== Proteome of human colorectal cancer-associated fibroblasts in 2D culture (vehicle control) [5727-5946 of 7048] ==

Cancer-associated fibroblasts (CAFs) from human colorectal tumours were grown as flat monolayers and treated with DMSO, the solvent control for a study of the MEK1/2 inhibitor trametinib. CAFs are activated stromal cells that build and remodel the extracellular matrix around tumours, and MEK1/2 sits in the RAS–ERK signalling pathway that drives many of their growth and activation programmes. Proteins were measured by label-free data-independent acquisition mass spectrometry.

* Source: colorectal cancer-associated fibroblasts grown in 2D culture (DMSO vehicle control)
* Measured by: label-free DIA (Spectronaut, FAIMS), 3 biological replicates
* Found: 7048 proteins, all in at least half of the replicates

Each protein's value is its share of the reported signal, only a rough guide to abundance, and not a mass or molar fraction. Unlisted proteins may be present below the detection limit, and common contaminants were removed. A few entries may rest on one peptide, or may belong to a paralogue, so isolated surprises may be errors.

5727. S1PR2 Sphingosine 1-phosphate receptor 2 [5.8 ppm]
5728. PIAS1 E3 SUMO-protein ligase PIAS1 [5.8 ppm]
5729. CMC2 COX assembly mitochondrial protein 2 homolog [5.8 ppm]
5730. PGGT1B Geranylgeranyl transferase type-1 subunit beta [5.8 ppm]
5731. CABIN1 Calcineurin-binding protein cabin-1 [5.7 ppm]
5732. LZTR1 Leucine-zipper-like transcriptional regulator 1 [5.7 ppm]
5733. TAF9 Transcription initiation factor TFIID subunit 9 [5.7 ppm]
5734. PLXNA3 Plexin-A3 [5.7 ppm]
5735. KHNYN Protein KHNYN [5.7 ppm]
5736. FARS2 Phenylalanine--tRNA ligase, mitochondrial [5.7 ppm]
5737. EXOSC3 Exosome complex component RRP40 [5.7 ppm]
5738. URB1 Nucleolar pre-ribosomal-associated protein 1 [5.7 ppm]
5739. MMS22L Protein MMS22-like [5.7 ppm]
5740. CRIM1 Cysteine-rich motor neuron 1 protein [5.7 ppm]
5741. LRRC42 Leucine-rich repeat-containing protein 42 [5.7 ppm]
5742. ARMCX1 Armadillo repeat-containing X-linked protein 1 [5.7 ppm]
5743. PI4KB Phosphatidylinositol 4-kinase beta [5.7 ppm]
5744. GMEB1 Glucocorticoid modulatory element-binding protein 1 [5.7 ppm]
5745. NANP N-acylneuraminate-9-phosphatase [5.7 ppm]
5746. PTGR3 Prostaglandin reductase 3 [5.7 ppm]
5747. TCEAL3 Transcription elongation factor A protein-like 3 [5.7 ppm]
5748. CENATAC Centrosomal AT-AC splicing factor [5.7 ppm]
5749. ASAP3 Arf-GAP with SH3 domain, ANK repeat and PH domain-containing protein 3 [5.7 ppm]
5750. CHST3 Carbohydrate sulfotransferase 3 [5.7 ppm]
5751. TMEM62 Transmembrane protein 62 [5.7 ppm]
5752. MON1A Vacuolar fusion protein MON1 homolog A [5.7 ppm]
5753. IFRD1 Interferon-related developmental regulator 1 [5.6 ppm]
5754. GALNT10 Polypeptide N-acetylgalactosaminyltransferase 10 [5.6 ppm]
5755. LTBP1 Latent-transforming growth factor beta-binding protein 1 [5.6 ppm]
5756. TRMT61A tRNA (adenine(58)-N(1))-methyltransferase catalytic subunit TRMT61A [5.6 ppm]
5757. TFE3 Transcription factor E3 [5.6 ppm]
5758. SORBS2 Sorbin and SH3 domain-containing protein 2 [5.6 ppm]
5759. FBXW2 F-box/WD repeat-containing protein 2 [5.6 ppm]
5760. GPBP1 Vasculin [5.6 ppm]
5761. ZNF280C Zinc finger protein 280C [5.6 ppm]
5762. CCDC137 Coiled-coil domain-containing protein 137 [5.6 ppm]
5763. UTP11 Probable U3 small nucleolar RNA-associated protein 11 [5.6 ppm]
5764. DDX51 ATP-dependent RNA helicase DDX51 [5.6 ppm]
5765. GCNT4 Beta-1,3-galactosyl-O-glycosyl-glycoprotein beta-1,6-N-acetylglucosaminyltransferase 4 [5.6 ppm]
5766. ANKS1A Ankyrin repeat and SAM domain-containing protein 1A [5.6 ppm]
5767. DMWD Dystrophia myotonica WD repeat-containing protein [5.6 ppm]
5768. ZNF330 Zinc finger protein 330 [5.6 ppm]
5769. POLG DNA polymerase subunit gamma-1 [5.6 ppm]
5770. CEACAM1 Cell adhesion molecule CEACAM1 [5.6 ppm]
5771. IFT56 Intraflagellar transport protein 56 [5.6 ppm]
5772. PLCXD3 PI-PLC X domain-containing protein 3 [5.6 ppm]
5773. RBM6 RNA-binding protein 6 [5.6 ppm]
5774. TAF5 Transcription initiation factor TFIID subunit 5 [5.6 ppm]
5775. RNF149 E3 ubiquitin-protein ligase RNF149 [5.6 ppm]
5776. LONP2 Lon protease homolog 2, peroxisomal [5.6 ppm]
5777. PPP3CC Serine/threonine-protein phosphatase 2B catalytic subunit gamma isoform [5.6 ppm]
5778. ZMYM4 Zinc finger MYM-type protein 4 [5.6 ppm]
5779. GALNT1 Polypeptide N-acetylgalactosaminyltransferase 1 [5.6 ppm]
5780. SLC2A14 Solute carrier family 2, facilitated glucose transporter member 14 [5.6 ppm]
5781. FAM117B Protein FAM117B [5.6 ppm]
5782. ARNT Aryl hydrocarbon receptor nuclear translocator [5.6 ppm]
5783. POLR2D DNA-directed RNA polymerase II subunit RPB4 [5.6 ppm]
5784. MGRN1 E3 ubiquitin-protein ligase MGRN1 [5.6 ppm]
5785. WDR35 WD repeat-containing protein 35 [5.6 ppm]
5786. BTRC F-box/WD repeat-containing protein 1A [5.6 ppm]
5787. NFX1 Transcriptional repressor NF-X1 [5.6 ppm]
5788. PPP2R5B Serine/threonine-protein phosphatase 2A 56 kDa regulatory subunit beta isoform [5.5 ppm]
5789. MTMR12 Myotubularin-related protein 12 [5.5 ppm]
5790. UTP23 rRNA-processing protein UTP23 homolog [5.5 ppm]
5791. PHAF1 Phagosome assembly factor 1 [5.5 ppm]
5792. PCDH10 Protocadherin-10 [5.5 ppm]
5793. ATAD3B ATPase family AAA domain-containing protein 3B [5.5 ppm]
5794. UST Uronyl 2-sulfotransferase [5.5 ppm]
5795. ATF7IP Activating transcription factor 7-interacting protein 1 [5.5 ppm]
5796. RBM4B RNA-binding protein 4B [5.5 ppm]
5797. USP22 Ubiquitin carboxyl-terminal hydrolase 22 [5.5 ppm]
5798. CLNS1A Methylosome subunit pICln [5.5 ppm]
5799. CHAF1B Chromatin assembly factor 1 subunit B [5.5 ppm]
5800. RASAL2 Ras GTPase-activating protein nGAP [5.5 ppm]
5801. FBXO28 F-box only protein 28 [5.5 ppm]
5802. MLXIP MLX-interacting protein [5.5 ppm]
5803. PTPRJ Receptor-type tyrosine-protein phosphatase eta [5.5 ppm]
5804. ADCY3 Adenylate cyclase type 3 [5.5 ppm]
5805. TRIM24 Transcription intermediary factor 1-alpha [5.5 ppm]
5806. LYRM1 LYR motif-containing protein 1 [5.5 ppm]
5807. TUBGCP6 Gamma-tubulin complex component 6 [5.5 ppm]
5808. GPN3 GPN-loop GTPase 3 [5.5 ppm]
5809. ARL5B ADP-ribosylation factor-like protein 5B [5.5 ppm]
5810. PRICKLE1 Prickle-like protein 1 [5.5 ppm]
5811. MMTAG2 Multiple myeloma tumor-associated protein 2 [5.5 ppm]
5812. NR2C2 Nuclear receptor subfamily 2 group C member 2 [5.5 ppm]
5813. STX10 Syntaxin-10 [5.5 ppm]
5814. ARLN Sarcoplasmic/endoplasmic reticulum calcium ATPase regulator ARLN [5.5 ppm]
5815. ACCS 1-aminocyclopropane-1-carboxylate synthase-like protein 1 [5.5 ppm]
5816. COMMD3 COMM domain-containing protein 3 [5.5 ppm]
5817. SGIP1 SH3-containing GRB2-like protein 3-interacting protein 1 [5.5 ppm]
5818. GSTCD Glutathione S-transferase C-terminal domain-containing protein [5.4 ppm]
5819. CCDC85C Coiled-coil domain-containing protein 85C [5.4 ppm]
5820. TNRC6A Trinucleotide repeat-containing gene 6A protein [5.4 ppm]
5821. ABHD4 (Lyso)-N-acylphosphatidylethanolamine lipase [5.4 ppm]
5822. ZHX3 Zinc fingers and homeoboxes protein 3 [5.4 ppm]
5823. ANKRD52 Serine/threonine-protein phosphatase 6 regulatory ankyrin repeat subunit C [5.4 ppm]
5824. TMEM65 Transmembrane protein 65 [5.4 ppm]
5825. POP7 Ribonuclease P protein subunit p20 [5.4 ppm]
5826. FAM111A Serine protease FAM111A [5.4 ppm]
5827. AP4M1 AP-4 complex subunit mu-1 [5.4 ppm]
5828. NECTIN3 Nectin-3 [5.4 ppm]
5829. LAMA2 Laminin subunit alpha-2 [5.4 ppm]
5830. GTF2H3 General transcription factor IIH subunit 3 [5.4 ppm]
5831. KIF3A Kinesin-like protein KIF3A [5.4 ppm]
5832. CENPT Centromere protein T [5.4 ppm]
5833. RNASEH1 Ribonuclease H1 [5.4 ppm]
5834. KIF2C Kinesin-like protein KIF2C [5.4 ppm]
5835. BCAS2 Pre-mRNA-splicing factor SPF27 [5.4 ppm]
5836. TTC19 Tetratricopeptide repeat protein 19, mitochondrial [5.4 ppm]
5837. UBE2G1 Ubiquitin-conjugating enzyme E2 G1 [5.3 ppm]
5838. EEIG2 EEIG family member 2 [5.3 ppm]
5839. DMXL2 DmX-like protein 2 [5.3 ppm]
5840. HIRA Protein HIRA [5.3 ppm]
5841. PTX3 Pentraxin-related protein PTX3 [5.3 ppm]
5842. CARNMT1 Carnosine N-methyltransferase [5.3 ppm]
5843. ULK3 Serine/threonine-protein kinase ULK3 [5.3 ppm]
5844. MNAT1 CDK-activating kinase assembly factor MAT1 [5.3 ppm]
5845. BRF1 Transcription factor IIIB 90 kDa subunit [5.3 ppm]
5846. TMEM192 Transmembrane protein 192 [5.3 ppm]
5847. SIMC1 SUMO-interacting motif-containing protein 1 [5.3 ppm]
5848. ABHD13 Protein ABHD13 [5.3 ppm]
5849. ZNF384 Zinc finger protein 384 [5.3 ppm]
5850. ZNF629 Zinc finger protein 629 [5.3 ppm]
5851. PRKAR1B cAMP-dependent protein kinase type I-beta regulatory subunit [5.3 ppm]
5852. TMF1 TATA element modulatory factor [5.3 ppm]
5853. IL17RA Interleukin-17 receptor A [5.3 ppm]
5854. SLC33A1 Acetyl-coenzyme A transporter 1 [5.3 ppm]
5855. EAF1 ELL-associated factor 1 [5.3 ppm]
5856. ASAP2 Arf-GAP with SH3 domain, ANK repeat and PH domain-containing protein 2 [5.3 ppm]
5857. GRB10 Growth factor receptor-bound protein 10 [5.3 ppm]
5858. SIRT6 NAD-dependent protein deacylase sirtuin-6 [5.3 ppm]
5859. ANKRD29 Ankyrin repeat domain-containing protein 29 [5.3 ppm]
5860. PHACTR4 Phosphatase and actin regulator 4 [5.3 ppm]
5861. SETX Probable helicase senataxin [5.3 ppm]
5862. SH3RF3 E3 ubiquitin-protein ligase SH3RF3 [5.3 ppm]
5863. TRIM44 Tripartite motif-containing protein 44 [5.3 ppm]
5864. IBTK Inhibitor of Bruton tyrosine kinase [5.3 ppm]
5865. MCUR1 Mitochondrial calcium uniporter regulator 1 [5.3 ppm]
5866. AHR Aryl hydrocarbon receptor [5.3 ppm]
5867. THBS3 Thrombospondin-3 [5.3 ppm]
5868. SEMA3B Semaphorin-3B [5.2 ppm]
5869. CACTIN Splicing factor Cactin [5.2 ppm]
5870. FAM193B Protein FAM193B [5.2 ppm]
5871. RANBP10 Ran-binding protein 10 [5.2 ppm]
5872. CCDC174 Coiled-coil domain-containing protein 174 [5.2 ppm]
5873. UXT Protein UXT [5.2 ppm]
5874. KAT6A Histone acetyltransferase KAT6A [5.2 ppm]
5875. URB2 Unhealthy ribosome biogenesis protein 2 homolog [5.2 ppm]
5876. MED24 Mediator of RNA polymerase II transcription subunit 24 [5.2 ppm]
5877. CA5B Carbonic anhydrase 5B, mitochondrial [5.2 ppm]
5878. TMEM87B Transmembrane protein 87B [5.2 ppm]
5879. ACTR6 Actin-related protein 6 [5.2 ppm]
5880. GET1 Guided entry of tail-anchored proteins factor 1 [5.2 ppm]
5881. PGAP1 GPI inositol-deacylase [5.2 ppm]
5882. NHSL3 NHS-like protein 3 [5.2 ppm]
5883. CHMP5 Charged multivesicular body protein 5 [5.2 ppm]
5884. MBOAT2 Membrane-bound glycerophospholipid O-acyltransferase 2 [5.2 ppm]
5885. APTX Aprataxin [5.2 ppm]
5886. ERFE Erythroferrone [5.2 ppm]
5887. ZFC3H1 Zinc finger C3H1 domain-containing protein [5.2 ppm]
5888. PRCC Proline-rich protein PRCC [5.2 ppm]
5889. HS2ST1 Heparan sulfate 2-O-sulfotransferase 1 [5.2 ppm]
5890. PEDS1 Plasmanylethanolamine desaturase 1 [5.2 ppm]
5891. NUP42 Nucleoporin NUP42 [5.2 ppm]
5892. CHCHD7 Coiled-coil-helix-coiled-coil-helix domain-containing protein 7 [5.2 ppm]
5893. NDE1 Nuclear distribution protein nudE homolog 1 [5.2 ppm]
5894. C6orf47 Uncharacterized protein C6orf47 [5.2 ppm]
5895. SAMD12 Sterile alpha motif domain-containing protein 12 [5.2 ppm]
5896. HECA Headcase protein homolog [5.2 ppm]
5897. PRMT9 Protein arginine N-methyltransferase 9 [5.2 ppm]
5898. SHB SH2 domain-containing adapter protein B [5.1 ppm]
5899. RGS18 Regulator of G-protein signaling 18 [5.1 ppm]
5900. KLHL20 Kelch-like protein 20 [5.1 ppm]
5901. PHF10 PHD finger protein 10 [5.1 ppm]
5902. AGPAT4 1-acyl-sn-glycerol-3-phosphate acyltransferase delta [5.1 ppm]
5903. CAPN15 Calpain-15 [5.1 ppm]
5904. RPP14 Ribonuclease P protein subunit p14 [5.1 ppm]
5905. RNLS Renalase [5.1 ppm]
5906. STN1 CST complex subunit STN1 [5.1 ppm]
5907. MIEF1 Mitochondrial dynamics protein MIEF1 [5.1 ppm]
5908. MED27 Mediator of RNA polymerase II transcription subunit 27 [5.1 ppm]
5909. PHKA2 Phosphorylase b kinase regulatory subunit alpha, liver isoform [5.1 ppm]
5910. L3MBTL3 Lethal(3)malignant brain tumor-like protein 3 [5.1 ppm]
5911. TOMM40L Mitochondrial import receptor subunit TOM40B [5.1 ppm]
5912. GDAP1 Ganglioside-induced differentiation-associated protein 1 [5.1 ppm]
5913. AKT3 RAC-gamma serine/threonine-protein kinase [5.1 ppm]
5914. ALKBH2 DNA oxidative demethylase ALKBH2 [5.1 ppm]
5915. RPUSD4 Pseudouridylate synthase RPUSD4, mitochondrial [5.1 ppm]
5916. PLEKHM1 Pleckstrin homology domain-containing family M member 1 [5.1 ppm]
5917. PJA2 E3 ubiquitin-protein ligase Praja-2 [5.1 ppm]
5918. BRD9 Bromodomain-containing protein 9 [5.1 ppm]
5919. DGAT1 Diacylglycerol O-acyltransferase 1 [5.1 ppm]
5920. STRADA STE20-related kinase adapter protein alpha [5.1 ppm]
5921. SERAC1 Protein SERAC1 [5.1 ppm]
5922. ADCY6 Adenylate cyclase type 6 [5.1 ppm]
5923. GANC Neutral alpha-glucosidase C [5 ppm]
5924. R3HCC1L Coiled-coil domain-containing protein R3HCC1L [5 ppm]
5925. MCEE Methylmalonyl-CoA epimerase, mitochondrial [5 ppm]
5926. RHBDD1 Rhomboid-related protein 4 [5 ppm]
5927. ALPK1 Alpha-protein kinase 1 [5 ppm]
5928. BRD7 Bromodomain-containing protein 7 [5 ppm]
5929. USF2 Upstream stimulatory factor 2 [5 ppm]
5930. AXIN1 Axin-1 [5 ppm]
5931. CTU1 Cytoplasmic tRNA 2-thiolation protein 1 [5 ppm]
5932. CARMIL1 F-actin-uncapping protein LRRC16A [5 ppm]
5933. PLEKHG3 Pleckstrin homology domain-containing family G member 3 [5 ppm]
5934. TEX2 Testis-expressed protein 2 [5 ppm]
5935. CCDC102A Coiled-coil domain-containing protein 102A [5 ppm]
5936. CCNDBP1 Cyclin-D1-binding protein 1 [5 ppm]
5937. MTSS2 Protein MTSS 2 [5 ppm]
5938. RASSF8 Ras association domain-containing protein 8 [5 ppm]
5939. SFRP1 Secreted frizzled-related protein 1 [5 ppm]
5940. TSPAN6 Tetraspanin-6 [5 ppm]
5941. ZNF618 Zinc finger protein 618 [5 ppm]
5942. FSD1 Fibronectin type III and SPRY domain-containing protein 1 [5 ppm]
5943. CARD8 Caspase recruitment domain-containing protein 8 [5 ppm]
5944. GPATCH1 G patch domain-containing protein 1 [5 ppm]
5945. DYNC2I2 Cytoplasmic dynein 2 intermediate chain 2 [5 ppm]
5946. SAT2 Thialysine N-epsilon-acetyltransferase [5 ppm]